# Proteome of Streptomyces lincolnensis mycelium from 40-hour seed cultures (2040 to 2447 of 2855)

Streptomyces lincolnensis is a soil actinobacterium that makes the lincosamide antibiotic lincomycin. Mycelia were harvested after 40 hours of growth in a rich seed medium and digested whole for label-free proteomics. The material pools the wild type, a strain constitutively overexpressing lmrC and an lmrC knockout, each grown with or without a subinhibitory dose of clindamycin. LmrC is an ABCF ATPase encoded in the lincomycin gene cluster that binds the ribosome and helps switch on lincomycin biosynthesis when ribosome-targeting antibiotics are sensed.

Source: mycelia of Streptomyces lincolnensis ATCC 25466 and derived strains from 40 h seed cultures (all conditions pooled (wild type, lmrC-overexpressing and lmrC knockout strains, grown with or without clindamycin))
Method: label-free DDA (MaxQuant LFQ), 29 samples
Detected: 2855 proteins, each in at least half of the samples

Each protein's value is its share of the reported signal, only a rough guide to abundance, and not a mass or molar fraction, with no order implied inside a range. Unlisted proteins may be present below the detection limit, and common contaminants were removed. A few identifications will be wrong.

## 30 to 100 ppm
gene	protein name
cobD	Cobalamin biosynthesis protein CobD OS
dnaG	DNA primase OS
fdhD	Sulfur carrier protein FdhD OS
folE	GTP cyclohydrolase 1 OS
glnD	Bifunctional uridylyltransferase/uridylyl-removing enzyme OS
hisH	Imidazole glycerol phosphate synthase subunit HisH OS
htpX	Protease HtpX homolog OS
ispF	2-C-methyl-D-erythritol 2,4-cyclodiphosphate synthase OS
lmrB	LmrB
miaA	tRNA dimethylallyltransferase OS
mutM	Formamidopyrimidine-DNA glycosylase OS
nuoB	NADH-quinone oxidoreductase subunit B OS
panC	Pantothenate synthetase OS
SLINC_0014	Hydrolase, alpha/beta hydrolase fold family protein OS
SLINC_0047	Putative acyltransferase OS
SLINC_0386	Putative acyl carrier protein OS
SLINC_0434	Anti-sigma factor antagonist OS
SLINC_0550	Uncharacterized protein
SLINC_0712	Transcriptional regulator, LacI family OS
SLINC_0784	Dehydrogenase OS
SLINC_0786	Uncharacterized protein
SLINC_0813	LacI family transcriptional regulator OS
SLINC_0904	Secreted protein OS
SLINC_1161	Uncharacterized protein
SLINC_1202	Hydrolase OS
SLINC_1256	Uncharacterized protein
SLINC_1296	Acetamidase/Formamidase OS
SLINC_1399	TetR family transcriptional regulator OS
SLINC_1404	ROK family protein OS
SLINC_1500	Uncharacterized protein
SLINC_1529	Pyridoxamine 5'-phosphate oxidase N-terminal domain-containing protein
SLINC_1585	ATP/GTP-binding protein OS
SLINC_1595	GntR-family transcriptional regulator OS
SLINC_1685	Secreted protein OS
SLINC_1709	Secreted protein OS
SLINC_1741	rRNA methylase OS
SLINC_1748	Methionine import ATP-binding protein MetN OS
SLINC_1751	Acetyltransferase OS
SLINC_1853	Uncharacterized protein
SLINC_1996	ABC transporter permease OS
SLINC_2100	Stress-like protein OS
SLINC_2105	Glyoxalase family protein OS
SLINC_2126	Uncharacterized protein
SLINC_2224	ABC transporter, ATP-binding subunit OS
SLINC_2317	Secreted protein OS
SLINC_2386	Peptidase S16 OS
SLINC_2411	Polyphenol oxidase OS
SLINC_2438	Oxidoreductase OS
SLINC_2439	Uncharacterized protein
SLINC_2501	Methyltransferase OS
SLINC_2553	Magnesium or manganese-dependent protein phosphatase OS
SLINC_2579	Uncharacterized protein
SLINC_2738	Beta-glucosidase OS
SLINC_2961	Lipid/polyisoprenoid-binding YceI-like domain-containing protein
SLINC_3012	Uncharacterized protein
SLINC_3014	Penicillin-binding protein OS
SLINC_3016	Cell shape-determining protein MreC OS
SLINC_3069	MarR-family regulatory protein OS
SLINC_3095	Globin OS
SLINC_3100	Uncharacterized protein
SLINC_3104	Uncharacterized protein
SLINC_3184	ABC transporter protein OS
SLINC_3206	Cadaverine N-monooxygenase OS
SLINC_3249	Amino acid ABC transporter ATP-binding protein OS
SLINC_3273	Helicase domain-containing protein OS
SLINC_3292	Uncharacterized protein
SLINC_3317	Uncharacterized protein
SLINC_3337	Transcription regulator ArsR OS
SLINC_3360	RNA polymerase sigma factor OS
SLINC_3386	Uncharacterized protein
SLINC_3438	Secreted protein OS
SLINC_3439	Uncharacterized protein
SLINC_3473	Two-component system sensor kinase OS
SLINC_3504	Uncharacterized protein
SLINC_3556	Two-component system response regulator OS
SLINC_3565	Galactose-1-phosphate uridylyltransferase OS
SLINC_3641	3-hydroxyisobutyryl-CoA hydrolase
SLINC_3701	Peptidoglycan binding domain-containing protein OS
SLINC_3827	Hydrolase OS
SLINC_3936	Hemerythrin HHE cation binding domain-containing protein OS
SLINC_3941	GntR-family transcriptional regulator OS
SLINC_3960	Molybdopterin converting factor OS
SLINC_4007	Putative integral membrane protein OS
SLINC_4024	Sporulation associated protein OS
SLINC_4056	Uncharacterized protein
SLINC_4083	Integral membrane protein OS
SLINC_4100	Uncharacterized protein
SLINC_4177	Uncharacterized protein
SLINC_4179	Glycerophosphoryl diester phosphodiesterase OS
SLINC_4254	ParR family transcriptional regulator OS
SLINC_4260	Uncharacterized protein
SLINC_4353	Magnesium or manganese-dependent protein phosphatase OS
SLINC_4396	Secreted serine protease OS
SLINC_4399	Uncharacterized protein
SLINC_4409	Uncharacterized protein
SLINC_4625	Transcriptional regulator OS
SLINC_4659	WD-40 repeat-containing protein OS
SLINC_4680	Uncharacterized protein
SLINC_4723	Uncharacterized protein
SLINC_4732	Uncharacterized protein
SLINC_4745	Transcriptional regulator OS
SLINC_4802	Adenine glycosylase OS
SLINC_4813	Uncharacterized protein
SLINC_4827	NAD-dependent epimerase/dehydratase OS
SLINC_4828	Acyltransferase OS
SLINC_4847	Secreted serine-rich protein OS
SLINC_4862	Alkanesulfonate monooxygenase OS
SLINC_4893	Cytochrome C assembly protein OS
SLINC_4928	HTH cro/C1-type domain-containing protein
SLINC_4950	NADH dehydrogenase subunit J OS
SLINC_5116	Beta-xylosidase OS
SLINC_5289	Lipoprotein OS
SLINC_5311	Adenylate cyclase OS
SLINC_5369	D-amino acid deaminase OS
SLINC_5371	IclR-family transcriptional regulator OS
SLINC_5386	Uncharacterized protein
SLINC_5387	SseB protein N-terminal domain-containing protein
SLINC_5396	Uncharacterized protein
SLINC_5516	Acetyltransferase OS
SLINC_5642	Uncharacterized protein
SLINC_5651	Glyoxalase-like domain-containing protein
SLINC_5775	Uncharacterized protein
SLINC_5807	Uncharacterized protein
SLINC_5915	TetR-family transcriptional regulator OS
SLINC_5997	Uncharacterized protein
SLINC_6109	Glycosyl hydrolase OS
SLINC_6125	DUF503 domain-containing protein
SLINC_6192	Histidine kinase OS
SLINC_6213	ATP-dependent helicase OS
SLINC_6244	citrate synthase (unknown stereospecificity)
SLINC_6271	Acyl-coenzyme A thioesterase THEM4
SLINC_6305	D-allose-binding periplasmic protein OS
SLINC_6306	Transcriptional regulator OS
SLINC_6363	Regulator OS
SLINC_6445	Protoporphyrinogen oxidase OS
SLINC_6479	Sugar isomerase OS
SLINC_6528	Uncharacterized protein
SLINC_6571	Aminoglycoside phosphotransferase domain-containing protein
SLINC_6600	Acyl-CoA dehydrogenase OS
SLINC_6682	Xanthine dehydrogenase OS
SLINC_6752	Uncharacterized protein
SLINC_6815	Hydrolase OS
SLINC_6829	Dehydrogenase OS
SLINC_6888	Putative iron ABC transporter solute-binding protein OS
SLINC_6959	Putative pterin-4-alpha-carbinolamine dehydratase OS
SLINC_7029	Hydrolase OS
SLINC_7040	6-carboxy-5,6,7,8-tetrahydropterin synthase
SLINC_7076	Dehydratase OS
SLINC_7098	Oxidase OS
SLINC_7129	Retinol dehydrogenase OS
SLINC_7206	Aminotransferase OS
SLINC_7210	Alpha-galactosidase OS
SLINC_7267	Uncharacterized protein
SLINC_7320	Integral membrane protein OS
SLINC_7323	Carbohydrate kinase OS
SLINC_7347	Oxidoreductase OS
SLINC_7359	Sugar ABC transporter substrate-binding protein OS
SLINC_7387	EAL domain-containing protein
SLINC_7392	Uncharacterized protein
SLINC_7488	Putative transcriptional regulator protein, LacI family OS
SLINC_7533	Short chain dehydrogenase OS
SLINC_7608	Transport permease protein OS
SLINC_7630	TetR family transcriptional regulator OS
SLINC_7667	Uncharacterized protein
SLINC_7725	L-lactate 2-monooxygenase OS
SLINC_7753	Phosphoesterase OS
SLINC_7792	Alpha/beta hydrolase OS
SLINC_7822	Extracellular solute-binding protein family 1 OS
SLINC_8076	DNA-binding protein OS
SLINC_8113	LacI family transcriptional regulator OS
SLINC_8114	ABC transporter ATP-binding protein OS
SLINC_8168	Substrate-binding region of ABC-type glycine betaine transport system OS
SLINC_8175	Sarcosine oxidase gamma subunit OS
SLINC_8202	Cytochrome P450 OS
SLINC_8215	Transcriptional regulator OS
trmD	tRNA (guanine-N(1)-)-methyltransferase OS
truA	tRNA pseudouridine synthase A OS

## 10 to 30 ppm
symbol	name
A0A1B1MH68	Metal dependent phosphohydrolase OS
coaA	Pantothenate kinase OS
cysC	Adenylyl-sulfate kinase OS
era	GTPase Era
kynA	Tryptophan 2,3-dioxygenase OS
moaC	Cyclic pyranopterin monophosphate synthase OS
pdxH	Pyridoxine/pyridoxamine 5-phosphate oxidase OS
pth	Peptidyl-tRNA hydrolase OS
purF	Amidophosphoribosyltransferase OS
rbsK	Ribokinase OS
recF	DNA replication and repair protein RecF OS
sbcD	Nuclease SbcCD subunit D OS
SLINC_0093	Putative LacI family transcriptional regulator OS
SLINC_0097	Uncharacterized protein
SLINC_0162	Uncharacterized protein
SLINC_0191	Putative transcriptional regulator OS
SLINC_0290	Glycoside hydrolase family 43 OS
SLINC_0301	Oxidoreductase OS
SLINC_0345	Putative iron transport protein, ATP-binding component OS
SLINC_0355	DNA-binding protein OS
SLINC_0362	Uncharacterized protein
SLINC_0395	Uncharacterized protein
SLINC_0406	Short-chain dehydrogenase/reductase SDR OS
SLINC_0428	Long-chain-fatty-acid-CoA ligase OS
SLINC_0437	protein-serine/threonine phosphatase
SLINC_0440	Putative membrane protein OS
SLINC_0529	Aldehyde dehydrogenase OS
SLINC_0578	Uncharacterized protein
SLINC_0805	L-asparagine operon repressor OS
SLINC_0908	Transcription regulator ArsR OS
SLINC_0909	Heavy metal reductase OS
SLINC_0977	Putave phosphosugar isomerase OS
SLINC_1015	Uncharacterized protein
SLINC_1068	Uncharacterized protein
SLINC_1113	NmrA-like protein OS
SLINC_1115	Uncharacterized protein
SLINC_1208	LysR family transcription regulator OS
SLINC_1401	Antitoxin OS
SLINC_1428	Regulatory protein OS
SLINC_1507	DUF8017 domain-containing protein
SLINC_1620	TetR-family transcriptional regulator OS
SLINC_1645	Amino acid permease OS
SLINC_1688	Recombination factor protein RarA OS
SLINC_1690	ABC-type xenobiotic transporter
SLINC_1827	Uncharacterized protein
SLINC_1868	Uncharacterized protein
SLINC_1872	Hydrolase OS
SLINC_1874	Glycerol operon regulatory protein OS
SLINC_1906	Metallopeptidase OS
SLINC_1919	NTP pyrophosphohydrolase OS
SLINC_1926	Acyl-CoA synthetase OS
SLINC_1927	Dehydrogenase OS
SLINC_1938	Acyl-CoA dehydrogenase OS
SLINC_2024	Glycohydrolase OS
SLINC_2062	Uncharacterized protein
SLINC_2094	SURF1-like protein OS
SLINC_2103	Helix-turn-helix domain-containing protein
SLINC_2129	ABC transporter permease protein OS
SLINC_2148	Secreted penicillin binding protein OS
SLINC_2178	Uncharacterized protein
SLINC_2245	Putative gluconeogenesis factor OS
SLINC_2303	GntR family transcriptional regulator OS
SLINC_2330	Pyruvate kinase OS
SLINC_2433	Phytoene dehydrogenase OS
SLINC_2446	Bacterioferritin OS
SLINC_2456	Uncharacterized protein
SLINC_2595	PhzF family phenazine biosynthesis protein
SLINC_2609	Dehydrogenase OS
SLINC_2631	UPF0246 protein SLINC_2631 OS
SLINC_2633	Bifunctional RNase H/acid phosphatase OS
SLINC_2662	Secreted protein OS
SLINC_2676	Glycosyltransferase RgtA/B/C/D-like domain-containing protein
SLINC_2687	Uncharacterized protein
SLINC_2705	Uncharacterized protein
SLINC_2710	ATP/GTP-binding protein OS
SLINC_2737	Aldose 1-epimerase OS
SLINC_2814	Cellulase Cel5K OS
SLINC_2852	Deoxyguanosinetriphosphate triphosphohydrolase-like protein OS
SLINC_2862	Uncharacterized protein
SLINC_2893	Oxidoreductase OS
SLINC_2922	Beta-glucosidase OS
SLINC_3042	ATP/GTP-binding protein OS
SLINC_3049	Uncharacterized protein
SLINC_3061	Serine protease OS
SLINC_3088	Sugar-binding protein OS
SLINC_3090	Serine/threonine protein kinase OS
SLINC_3099	Uncharacterized protein
SLINC_3189	Sodium:solute symporter OS
SLINC_3220	CEBR protein OS
SLINC_3234	Uncharacterized protein
SLINC_3284	Glycosyl transferase OS
SLINC_3294	Uncharacterized protein
SLINC_3296	Integral membrane transport protein OS
SLINC_3314	LacI-family transcriptional regulator OS
SLINC_3330	Nitrile hydratase beta subunit OS
SLINC_3425	Uncharacterized protein
SLINC_3444	Nucleotide phosphorylase OS
SLINC_3468	Response regulator OS
SLINC_3469	Dipeptidase OS
SLINC_3520	Cytochrome P450 hydroxylase OS
SLINC_3580	Penicillin-binding protein (Secreted protein) OS
SLINC_3623	Uncharacterized protein
SLINC_3655	Mycothiol-dependent maleylpyruvate isomerase metal-binding domain-containing protein
SLINC_3771	Uncharacterized protein
SLINC_3788	DNA-binding protein OS
SLINC_3809	Uncharacterized protein
SLINC_3830	Uncharacterized protein
SLINC_3856	Carboxylic ester hydrolase OS
SLINC_3901	Two-component system sensor kinase OS
SLINC_3955	Secreted protein OS
SLINC_4008	Integral membrane protein OS
SLINC_4010	ATP/GTP-binding protein OS
SLINC_4045	Uncharacterized protein
SLINC_4059	Uncharacterized protein
SLINC_4205	Short chain dehydrogenase OS
SLINC_4231	Uncharacterized protein
SLINC_4259	Integral membrane protein OS
SLINC_4319	Molybdenum cofactor biosynthesis protein OS
SLINC_4320	Ion channel membrane protein OS
SLINC_4351	Chromosome condensation protein OS
SLINC_4371	Hydrolase OS
SLINC_4376	Uncharacterized protein
SLINC_4448	RNA polymerase sigma factor, sigma-70 family/RNA polymerase sigma-70 factor, TIGR02957 family OS
SLINC_4452	MutT-like protein OS
SLINC_4514	Uncharacterized protein
SLINC_4537	Putative transcriptional regulator OS
SLINC_4561	Uncharacterized protein
SLINC_4639	Uncharacterized protein
SLINC_4644	Two component transcriptional regulator OS
SLINC_4679	Hydrolase OS
SLINC_4704	DNA polymerase III subunit delta OS
SLINC_4763	Uncharacterized protein
SLINC_4786	N-acetylglutamate synthase OS
SLINC_4801	RNA polymerase sigma factor OS
SLINC_4818	Integral membrane protein OS
SLINC_4858	Acetylornithine deacetylase OS
SLINC_4861	Putative thioesterase involved in non-ribosomal peptide biosynthesis OS
SLINC_4868	Polyketide synthase OS
SLINC_4869	Non-ribosomal peptide synthase OS
SLINC_4901	Uncharacterized protein
SLINC_4990	NADH:ubiquinone oxidoreductase 30kDa subunit domain-containing protein
SLINC_5084	Uncharacterized protein
SLINC_5090	MerR family transcriptional regulator OS
SLINC_5107	Alanine racemase OS
SLINC_5108	Lipase OS
SLINC_5204	Glycine betaine-binding lipoprotein OS
SLINC_5265	Uncharacterized protein
SLINC_5277	Cytidine deaminase OS
SLINC_5279	Uncharacterized protein
SLINC_5287	Uncharacterized protein
SLINC_5298	Integral membrane protein OS
SLINC_5335	Integral membrane protein OS
SLINC_5350	Filamentation induced by cAMP protein Fic OS
SLINC_5357	TetR-family transcriptional regulator OS
SLINC_5384	DUF1266 domain-containing protein
SLINC_5400	Secretory protein OS
SLINC_5523	Dihydropteroate synthase OS
SLINC_5529	RNA polymerase sigma factor SigE OS
SLINC_5555	ABC transporter solute-binding protein OS
SLINC_5566	Integral membrane protein OS
SLINC_5603	Putative SOS response-associated peptidase OS
SLINC_5620	Acetyltransferase OS
SLINC_5646	Putative TetR family transcriptional regulator OS
SLINC_5703	TetR family transcriptional regulator OS
SLINC_5723	PIN domain-containing protein
SLINC_5754	Low molecular weight protein tyrosine phosphatase OS
SLINC_5766	Secreted protein OS
SLINC_5791	Two-component system response regulator OS
SLINC_5849	ATP-dependent 26S proteasome regulatory subunit OS
SLINC_5868	ABC transporter ATP-binding protein OS
SLINC_5871	ABC transporter ATP-binding protein OS
SLINC_5895	Thioesterase OS
SLINC_5936	LuxR-family transcriptional regulator OS
SLINC_5999	Acyltransferase OS
SLINC_6009	HSP90 family protein OS
SLINC_6075	Transcriptional regulatory protein OS
SLINC_6087	NADAR domain-containing protein
SLINC_6108	Uncharacterized protein
SLINC_6113	Acyl-CoA dehydrogenase OS
SLINC_6166	Competence-damage inducible protein OS
SLINC_6219	Uncharacterized protein
SLINC_6226	ATP-dependent DNA helicase OS
SLINC_6248	Cobalamin synthesis protein OS
SLINC_6346	5-aminolevulinate synthase OS
SLINC_6351	AAA ATPase
SLINC_6378	Transferase OS
SLINC_6402	Putative UDP-glucose/GDP-mannose dehydrogenase OS
SLINC_6451	peptidyl-tRNA hydrolase
SLINC_6457	Uncharacterized protein
SLINC_6489	Periplasmic binding protein OS
SLINC_6510	ATP/GTP-binding protein OS
SLINC_6527	Secreted solute binding protein OS
SLINC_6538	Uncharacterized protein
SLINC_6610	Quinone binding protein OS
SLINC_6656	ABC transporter ATP-binding protein OS
SLINC_6680	Dehydrogenase OS
SLINC_6728	Transcriptional regulator OS
SLINC_6832	Uncharacterized protein
SLINC_6872	Crotonyl CoA reductase OS
SLINC_6878	Secreted peptidase OS
SLINC_6883	Uncharacterized protein
SLINC_6907	Uncharacterized protein
SLINC_6973	Long-chain-fatty-acid-CoA ligase OS
SLINC_6992	Uncharacterized protein
SLINC_7037	Uncharacterized protein
SLINC_7072	Uncharacterized protein
SLINC_7096	Oxidoreductase OS
SLINC_7101	GntR-family transcriptional regulator OS
SLINC_7125	TetR-family transcriptional regulator OS
SLINC_7147	Hydroxylase OS
SLINC_7192	Transferase OS
SLINC_7261	NAD(P)-binding domain-containing protein
SLINC_7376	Putative hydrolase OS
SLINC_7425	TetR-family transcriptional regulator OS
SLINC_7650	LacI family transcriptional regulator OS
SLINC_7676	Oxidoreductase OS
SLINC_7758	Acetyltransferase (GNAT) family protein OS
SLINC_7844	Oxidoreductase OS
SLINC_7863	Uncharacterized protein
SLINC_7885	Beta-galactosidase OS
SLINC_7949	LuxR family two-component response regulator OS
SLINC_7982	Oxidoreductase OS
SLINC_8085	ABC transporter ATP-binding protein OS
SLINC_8110	Ferredoxin reductase OS
SLINC_8173	Sarcosine oxidase beta subunit OS
SLINC_8174	Sarcosine oxidase (Alpha subunit) oxidoreductase protein OS
SLINC_8189	MarR-family regulatory protein OS
SLINC_8226	Transcriptional regulator OS
smc	Chromosome partition protein Smc OS
uvrC	UvrABC system protein C OS
xseA	Exodeoxyribonuclease 7 large subunit OS